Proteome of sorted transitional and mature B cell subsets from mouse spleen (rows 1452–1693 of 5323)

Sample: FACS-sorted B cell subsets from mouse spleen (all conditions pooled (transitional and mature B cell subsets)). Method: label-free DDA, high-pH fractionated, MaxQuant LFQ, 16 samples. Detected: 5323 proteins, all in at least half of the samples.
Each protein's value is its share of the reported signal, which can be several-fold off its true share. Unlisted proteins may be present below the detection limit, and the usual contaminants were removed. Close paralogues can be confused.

| rank | gene | accession | amount (ppm) | found in |
| --- | --- | --- | --- | --- |
| 1452 | Vac14 | Q80WQ2 | 92 | 16/16 |
| 1453 | Pip4k2b | Q80XI4 | 92 | 16/16 |
| 1454 | Thoc1 | Q8R3N6 | 92 | 16/16 |
| 1455 | Them6 | Q80ZW2 | 91 | 16/16 |
| 1456 | Nup62 | Q63850 | 91 | 16/16 |
| 1457 | Exosc7 | Q9D0M0 | 91 | 16/16 |
| 1458 | Skic8 | Q9ERF3 | 91 | 16/16 |
| 1459 | Dus3l | Q91XI1 | 91 | 16/16 |
| 1460 | Septin9 | Q80UG5 | 91 | 16/16 |
| 1461 | Xpo5 | Q924C1 | 90 | 16/16 |
| 1462 | Tomm40 | Q9QYA2 | 90 | 16/16 |
| 1463 | Dpm1 | O70152 | 90 | 16/16 |
| 1464 | Rap1gds1 | E9Q912 | 90 | 16/16 |
| 1465 | Tut4 | B2RX14 | 90 | 16/16 |
| 1466 | Tram1 | Q91V04 | 90 | 16/16 |
| 1467 | Sfxn1 | Q99JR1 | 90 | 16/16 |
| 1468 | Septin11 | Q8C1B7 | 90 | 16/16 |
| 1469 | Gpx4 | O70325 | 89 | 16/16 |
| 1470 | Pacsin2 | Q9WVE8 | 89 | 16/16 |
| 1471 | Adnp | Q9Z103 | 89 | 16/16 |
| 1472 | Clic4 | Q9QYB1 | 89 | 16/16 |
| 1473 | Rbm26 | Q6NZN0 | 89 | 16/16 |
| 1474 | Fkbp5 | Q64378 | 89 | 16/16 |
| 1475 | Abi1 | Q8CBW3 | 89 | 16/16 |
| 1476 | Itpr1 | P11881 | 89 | 16/16 |
| 1477 | Elf1 | Q60775 | 89 | 16/16 |
| 1478 | Cstb | Q62426 | 89 | 16/16 |
| 1479 | Myof | Q69ZN7 | 89 | 15/16 |
| 1480 | Gfus | P23591 | 89 | 16/16 |
| 1481 | Cpt2 | P52825 | 89 | 16/16 |
| 1482 | Cab39 | Q06138 | 89 | 16/16 |
| 1483 | Ttpal | Q9D3D0 | 88 | 16/16 |
| 1484 | Cops5 | O35864 | 88 | 16/16 |
| 1485 | Inpp5b | Q8K337 | 88 | 16/16 |
| 1486 | Ralgapa1 | Q6GYP7 | 88 | 14/16 |
| 1487 | Tp53bp1 | P70399 | 88 | 16/16 |
| 1488 | Usp4 | P35123 | 88 | 16/16 |
| 1489 | Plpbp | Q9Z2Y8 | 88 | 16/16 |
| 1490 | Mocs3 | A2BDX3 | 88 | 16/16 |
| 1491 | Wdr43 | Q6ZQL4 | 88 | 16/16 |
| 1492 | Hpf1 | Q8CFE2 | 88 | 16/16 |
| 1493 | Kdm2a | P59997 | 88 | 16/16 |
| 1494 | Ca2 | P00920 | 88 | 14/16 |
| 1495 | Wasf2 | Q8BH43 | 88 | 16/16 |
| 1496 | Ncbp3 | Q8BZR9 | 88 | 16/16 |
| 1497 | Mat2b | Q99LB6 | 88 | 16/16 |
| 1498 | Ubr2 | Q6WKZ8 | 88 | 16/16 |
| 1499 | Celf1 | P28659 | 88 | 16/16 |
| 1500 | Zfr | O88532 | 87 | 16/16 |
| 1501 | Tnfaip8l2 | Q9D8Y7 | 87 | 16/16 |
| 1502 | Uap1l1 | Q3TW96 | 87 | 16/16 |
| 1503 | Phf2 | Q9WTU0 | 87 | 16/16 |
| 1504 | Coq6 | Q8R1S0 | 87 | 16/16 |
| 1505 | Iah1 | Q9DB29 | 87 | 16/16 |
| 1506 | Psph | Q99LS3 | 87 | 16/16 |
| 1507 | Sf3b6 | P59708 | 87 | 16/16 |
| 1508 | Cyp4f3 | Q99N16 | 87 | 16/16 |
| 1509 | Parp14 | Q2EMV9 | 87 | 16/16 |
| 1510 | Csnk2a2 | O54833 | 87 | 16/16 |
| 1511 | Dhx16 | G3X8X0 | 86 | 16/16 |
| 1512 | Ndufb4 | Q9CQC7 | 86 | 16/16 |
| 1513 | Pxk | Q8BX57 | 86 | 16/16 |
| 1514 | Rpl36a | P83882 | 86 | 16/16 |
| 1515 | Eif6 | O55135 | 86 | 16/16 |
| 1516 | Ppp5c | Q60676 | 86 | 16/16 |
| 1517 | Ctss | O70370 | 86 | 16/16 |
| 1518 | Rprd2 | Q6NXI6 | 86 | 16/16 |
| 1519 | Ndufa5 | Q9CPP6 | 86 | 16/16 |
| 1520 | Grk6 | O70293 | 86 | 16/16 |
| 1521 | Gbf1 | Q6DFZ1 | 86 | 16/16 |
| 1522 | Rpa2 | Q62193 | 86 | 16/16 |
| 1523 | Anxa4 | P97429 | 86 | 16/16 |
| 1524 | Bop1 | P97452 | 86 | 16/16 |
| 1525 | Txnrd1 | Q9JMH6 | 86 | 16/16 |
| 1526 | Abcb7 | Q61102 | 85 | 16/16 |
| 1527 | Apmap | Q9D7N9 | 85 | 16/16 |
| 1528 | Emd | O08579 | 85 | 16/16 |
| 1529 | Ncoa5 | Q91W39 | 85 | 16/16 |
| 1530 | Tial1 | P70318 | 85 | 16/16 |
| 1531 | Osbp | Q3B7Z2 | 85 | 16/16 |
| 1532 | Ppp1r21 | Q3TDD9 | 85 | 16/16 |
| 1533 | Nploc4 | P60670 | 85 | 16/16 |
| 1534 | Gnb1 | P62874 | 85 | 16/16 |
| 1535 | Exosc3 | Q7TQK4 | 85 | 16/16 |
| 1536 | Pde12 | Q3TIU4 | 84 | 16/16 |
| 1537 | Ppa2 | Q91VM9 | 84 | 16/16 |
| 1538 | Tnpo3 | Q6P2B1 | 84 | 16/16 |
| 1539 | Larp7 | Q05CL8 | 84 | 16/16 |
| 1540 | Cstf1 | Q99LC2 | 84 | 16/16 |
| 1541 | Stk38 | Q91VJ4 | 84 | 16/16 |
| 1542 | Cmas | Q99KK2 | 84 | 16/16 |
| 1543 | Plekha2 | Q9ERS5 | 83 | 16/16 |
| 1544 | Gna13 | P27601 | 83 | 16/16 |
| 1545 | Myl4 | P09541 | 83 | 12/16 |
| 1546 | Frg1 | P97376 | 83 | 16/16 |
| 1547 | Ndufs8 | Q8K3J1 | 83 | 16/16 |
| 1548 | Stag1 | Q9D3E6 | 83 | 16/16 |
| 1549 | Mbd2 | Q9Z2E1 | 83 | 16/16 |
| 1550 | Srsf9 | Q9D0B0 | 83 | 16/16 |
| 1551 | Lrba | Q9ESE1 | 83 | 16/16 |
| 1552 | Pold2 | O35654 | 83 | 16/16 |
| 1553 | Mideas | E9Q2I4 | 83 | 16/16 |
| 1554 | Cutc | Q9D8X1 | 82 | 16/16 |
| 1555 | Srprb | P47758 | 82 | 16/16 |
| 1556 | Lrch4 | Q921G6 | 82 | 16/16 |
| 1557 | Rbm27 | Q5SFM8 | 82 | 16/16 |
| 1558 | Scpep1 | Q920A5 | 82 | 16/16 |
| 1559 | Spag9 | Q58A65 | 82 | 16/16 |
| 1560 | Syne3 | Q4FZC9 | 82 | 16/16 |
| 1561 | Faf2 | Q3TDN2 | 82 | 16/16 |
| 1562 | Armt1 | A6H630 | 82 | 16/16 |
| 1563 | Rbbp5 | Q8BX09 | 82 | 16/16 |
| 1564 | Nelfcd | Q922L6 | 82 | 16/16 |
| 1565 | Ppp1r8 | Q8R3G1 | 81 | 16/16 |
| 1566 | Hdgfl2 | Q3UMU9 | 81 | 16/16 |
| 1567 | Plgrkt | Q9D3P8 | 81 | 16/16 |
| 1568 | Ints1 | Q6P4S8 | 81 | 16/16 |
| 1569 | Malt1 | Q2TBA3 | 81 | 16/16 |
| 1570 | Man2a1 | P27046 | 81 | 16/16 |
| 1571 | Lsm14a | Q8K2F8 | 81 | 16/16 |
| 1572 | Rae1 | Q8C570 | 81 | 16/16 |
| 1573 | Prpf38b | Q80SY5 | 81 | 16/16 |
| 1574 | Rfc5 | Q9D0F6 | 81 | 16/16 |
| 1575 | Ppp4r3a | Q6P2K6 | 80 | 16/16 |
| 1576 | Cfdp1 | O88271 | 80 | 16/16 |
| 1577 | Ufl1 | Q8CCJ3 | 80 | 16/16 |
| 1578 | Acp6 | Q8BP40 | 80 | 16/16 |
| 1579 | Adpgk | Q8VDL4 | 80 | 16/16 |
| 1580 | Ints4 | Q8CIM8 | 80 | 16/16 |
| 1581 | Arih1 | Q9Z1K5 | 80 | 16/16 |
| 1582 | Rbm6 | S4R1W5 | 80 | 16/16 |
| 1583 | Fgd3 | O88842 | 80 | 16/16 |
| 1584 | Rfc2 | Q9WUK4 | 80 | 16/16 |
| 1585 | Tbl3 | Q8C4J7 | 80 | 16/16 |
| 1586 | Rragc | Q99K70 | 80 | 16/16 |
| 1587 | Dip2b | Q3UH60 | 80 | 16/16 |
| 1588 | Cops3 | O88543 | 80 | 16/16 |
| 1589 | Sf3a2 | Q62203 | 80 | 16/16 |
| 1590 | Prpsap1 | Q9D0M1 | 79 | 16/16 |
| 1591 | Dguok | Q9QX60 | 79 | 16/16 |
| 1592 | Ctsh | P49935 | 79 | 16/16 |
| 1593 | Pmm2 | Q9Z2M7 | 79 | 16/16 |
| 1594 | Nop2 | Q922K7 | 79 | 16/16 |
| 1595 | Isoc1 | Q91V64 | 79 | 16/16 |
| 1596 | Snrpe | P62305 | 79 | 11/16 |
| 1597 | Banf1 | O54962 | 79 | 16/16 |
| 1598 | H1-0 | P10922 | 78 | 16/16 |
| 1599 | Spcs3 | Q6ZWQ7 | 78 | 13/16 |
| 1600 | Blnk | Q9QUN3 | 78 | 16/16 |
| 1601 | Kdm5a | Q3UXZ9 | 78 | 16/16 |
| 1602 | U2af1 | Q9D883 | 78 | 16/16 |
| 1603 | Dync1i2 | O88487 | 78 | 16/16 |
| 1604 | Gnl3 | Q8CI11 | 78 | 16/16 |
| 1605 | Arl6ip5 | Q8R5J9 | 78 | 16/16 |
| 1606 | Tbc1d1 | Q60949 | 78 | 16/16 |
| 1607 | Gtf3c1 | Q8K284 | 78 | 16/16 |
| 1608 | Ctr9 | Q62018 | 78 | 16/16 |
| 1609 | Rnf20 | Q5DTM8 | 78 | 16/16 |
| 1610 | Rrp12 | Q6P5B0 | 77 | 16/16 |
| 1611 | Hnrnph2 | P70333 | 77 | 16/16 |
| 1612 | Stap1 | Q9JM90 | 77 | 16/16 |
| 1613 | Foxp1 | P58462 | 77 | 16/16 |
| 1614 | Utp20 | Q5XG71 | 77 | 16/16 |
| 1615 | Chmp4b | Q9D8B3 | 77 | 16/16 |
| 1616 | Rpl7l1 | Q9D8M4 | 77 | 16/16 |
| 1617 | Csde1 | Q91W50 | 77 | 16/16 |
| 1618 | Eea1 | Q8BL66 | 77 | 16/16 |
| 1619 | Pelp1 | Q9DBD5 | 77 | 16/16 |
| 1620 | Ndufb5 | Q9CQH3 | 77 | 16/16 |
| 1621 | Dbt | P53395 | 77 | 16/16 |
| 1622 | Wdr12 | Q9JJA4 | 77 | 16/16 |
| 1623 | Scaf8 | Q6DID3 | 77 | 16/16 |
| 1624 | Fam50a | Q9WV03 | 77 | 16/16 |
| 1625 | Cds2 | Q99L43 | 77 | 16/16 |
| 1626 | Nipsnap2 | O55126 | 77 | 16/16 |
| 1627 | Gltp | Q9JL62 | 76 | 16/16 |
| 1628 | Hm13 | Q9D8V0 | 76 | 16/16 |
| 1629 | Prkaa1 | Q5EG47 | 76 | 16/16 |
| 1630 | Pdlim5 | Q8CI51 | 76 | 16/16 |
| 1631 | Bax | Q07813 | 76 | 16/16 |
| 1632 | Ptgr3 | Q8BGC4 | 76 | 16/16 |
| 1633 | Aldh4a1 | Q8CHT0 | 76 | 16/16 |
| 1634 | Pdcd5 | P56812 | 76 | 16/16 |
| 1635 | Lzic | Q8K3C3 | 76 | 16/16 |
| 1636 | Nrbp1 | Q99J45 | 76 | 16/16 |
| 1637 | Slc4a1ap | E9PX68 | 76 | 16/16 |
| 1638 | Nop9 | Q8BMC4 | 76 | 16/16 |
| 1639 | Paf1 | Q8K2T8 | 75 | 16/16 |
| 1640 | Kmo | Q91WN4 | 75 | 16/16 |
| 1641 | Haao | Q78JT3 | 75 | 16/16 |
| 1642 | Apip | Q9WVQ5 | 75 | 16/16 |
| 1643 | Hibch | Q8QZS1 | 75 | 16/16 |
| 1644 | Rrp9 | Q91WM3 | 75 | 16/16 |
| 1645 | Ganc | Q8BVW0 | 75 | 16/16 |
| 1646 | Blk | P16277 | 75 | 16/16 |
| 1647 | Nedd8 | P29595 | 75 | 16/16 |
| 1648 | Elp1 | Q7TT37 | 75 | 16/16 |
| 1649 | Ndufs5 | Q99LY9 | 75 | 16/16 |
| 1650 | Pdap1 | Q3UHX2 | 75 | 16/16 |
| 1651 | Nup54 | Q8BTS4 | 75 | 16/16 |
| 1652 | Rfx5 | Q9JL61 | 75 | 16/16 |
| 1653 | Tbc1d15 | Q9CXF4 | 75 | 16/16 |
| 1654 | Rdh12 | Q8BYK4 | 74 | 16/16 |
| 1655 | Elac2 | Q80Y81 | 74 | 16/16 |
| 1656 | Rbbp6 | P97868 | 74 | 16/16 |
| 1657 | Ipo9 | Q91YE6 | 74 | 16/16 |
| 1658 | Gak | Q99KY4 | 74 | 16/16 |
| 1659 | Ppp1cb | P62141 | 74 | 16/16 |
| 1660 | Eif3k | Q9DBZ5 | 74 | 16/16 |
| 1661 | Gnpda1 | O88958 | 74 | 16/16 |
| 1662 | Zc3h14 | Q8BJ05 | 74 | 16/16 |
| 1663 | Rbm28 | Q8CGC6 | 74 | 16/16 |
| 1664 | Isg20l2 | Q3U1G5 | 74 | 16/16 |
| 1665 | Aldh1b1 | Q9CZS1 | 74 | 16/16 |
| 1666 | Hacd3 | Q8K2C9 | 74 | 16/16 |
| 1667 | Nit2 | Q9JHW2 | 74 | 16/16 |
| 1668 | Utp18 | Q5SSI6 | 74 | 16/16 |
| 1669 | Washc2 | Q6PGL7 | 73 | 16/16 |
| 1670 | Aldh16a1 | Q571I9 | 73 | 16/16 |
| 1671 | Rsf1 | E9PWW9 | 73 | 16/16 |
| 1672 | Erlin2 | Q8BFZ9 | 73 | 16/16 |
| 1673 | Gtpbp1 | O08582 | 73 | 16/16 |
| 1674 | Fryl | F8VQ05 | 73 | 16/16 |
| 1675 | Cul1 | Q9WTX6 | 73 | 16/16 |
| 1676 | Tmx1 | Q8VBT0 | 73 | 16/16 |
| 1677 | Pcif1 | P59114 | 73 | 16/16 |
| 1678 | Myef2 | Q8C854 | 73 | 16/16 |
| 1679 | Nup50 | Q9JIH2 | 73 | 16/16 |
| 1680 | Pym1 | Q8CHP5 | 73 | 16/16 |
| 1681 | Riox2 | Q8CD15 | 73 | 16/16 |
| 1682 | Adprs | Q8CG72 | 73 | 16/16 |
| 1683 | Gsdmd | Q9D8T2 | 73 | 16/16 |
| 1684 | Ociad1 | Q9CRD0 | 72 | 16/16 |
| 1685 | Cstf2t | Q8C7E9 | 72 | 16/16 |
| 1686 | Rad50 | P70388 | 72 | 16/16 |
| 1687 | Lsm6 | P62313 | 72 | 16/16 |
| 1688 | Ndufs6 | P52503 | 72 | 16/16 |
| 1689 | Pi4ka | E9Q3L2 | 72 | 16/16 |
| 1690 | Ndufa6 | Q9CQZ5 | 72 | 16/16 |
| 1691 | Hibadh | Q99L13 | 72 | 16/16 |
| 1692 | Ptprcap | Q64697 | 72 | 16/16 |
| 1693 | Ube3a | O08759 | 72 | 16/16 |